== Basal complex transmembrane protein 1 (PF3D7_0611600), Plasmodium falciparum ==

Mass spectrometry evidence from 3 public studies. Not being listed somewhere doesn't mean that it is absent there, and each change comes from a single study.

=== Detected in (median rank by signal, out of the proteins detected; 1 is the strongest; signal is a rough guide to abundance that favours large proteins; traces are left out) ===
- cultured cells (Plasmodium falciparum with Homo sapiens) — rank 680 of 2500 (1 study)
- gametocytes — rank 1300 of 4300 (1 study)
- cultured cells — rank 2400 of 3800 (2 studies, 2200 to 2600)